## PLP2 MARVEL domain-containing protein, Sus scrofa

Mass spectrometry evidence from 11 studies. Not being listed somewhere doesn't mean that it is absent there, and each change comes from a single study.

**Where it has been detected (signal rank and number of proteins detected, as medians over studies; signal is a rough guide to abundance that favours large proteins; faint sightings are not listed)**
- longissimus dorsi muscle  #340 of 5100 (1 study)
- cecum  #280 of 3500 (1 study)
- lung  #500 of 4600 (1 study)
- proximal colon  #580 of 3500 (1 study)
- pancreas  #770 of 6000 (1 study)
- ileum  #600 of 3300 (1 study)
- stomach pylorus  #650 of 3000 (1 study)
- pituitary gland  #970 of 6400 (1 study)
- jejunum  #820 of 3500 (1 study)
- IPEC-J2 cells (Sus scrofa with Salmonella enterica)  #710 of 2100 (1 study)
- IPEC-J2 cells  #840 of 2000 (1 study)
- duodenum  #1100 of 3500 (1 study)
- liver  #2400 of 5600 (1 study)
- airway leukocytes  #1700 of 2400 (1 study)
- pancreatic ductal organoids  #5500 of 8300 (1 study)

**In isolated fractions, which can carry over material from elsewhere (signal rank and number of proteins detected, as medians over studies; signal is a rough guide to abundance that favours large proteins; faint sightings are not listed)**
- gastric parietal cells, tubulovesicles  #360 of 2400 (1 study)
- gastric parietal cells, stimulation-associated vesicles  #510 of 2400 (1 study)

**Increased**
- 360 days vs 60 days of age, in backfat of Ningxiang barrow pigs: 1.5x (n=3)

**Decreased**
- 6 months vs 0 months old, large-body Lijiang pigs, in longissimus dorsi muscle of large-body Lijiang pigs: 3.1x (n=3)
- 6 months vs 0 months old, small-body Lijiang pigs, in longissimus dorsi muscle of small-body Lijiang pigs: 2x (n=3)